Pseudomonas aeruginosa Thioesterase domain-containing protein (PA0968) [Q9I4Z5]

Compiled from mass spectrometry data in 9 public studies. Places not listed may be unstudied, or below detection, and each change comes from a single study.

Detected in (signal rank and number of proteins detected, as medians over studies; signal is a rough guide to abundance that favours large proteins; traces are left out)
- cultured cells (Pseudomonas aeruginosa with Pseudomonas phage phiKZ)  #1100 of 3000 (2 studies, 880 to 1400)
- cultured cells (Pseudomonas aeruginosa with Pseudomonas phage WCHPA-P1)  #1500 of 3400 (1 study)
- cultured cells  #1500 of 3500 (6 studies, 1200 to 1900)

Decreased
- oxaborole-resistant mutant 5 vs wild type — Pseudomonas aeruginosa cultured in LB medium to early stationary phase — quantified only in Wild type (n=4)
- oxaborole-resistant mutant 7 vs wild type — Pseudomonas aeruginosa cultured in LB medium to early stationary phase — quantified only in Wild type (n=4)